## Uncharacterized protein (MXAN_7212), Myxococcus xanthus

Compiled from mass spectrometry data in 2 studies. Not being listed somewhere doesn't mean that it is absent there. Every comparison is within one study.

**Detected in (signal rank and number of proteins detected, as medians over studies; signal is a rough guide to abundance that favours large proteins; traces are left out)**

  cultured cells  rank 14 of 4500 (2 studies, 12 to 17)

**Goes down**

  exponentially growing suspension cultures of Myxococcus xanthus DK1622 in CTT medium; ddiA deletion vs wild type: 1.6x (n=4)
  exponentially growing suspension cultures of Myxococcus xanthus DK1622 in CTT medium; ddiA deletion vs wild type, both treated with mitomycin C for 5 h: 1.7x (n=4)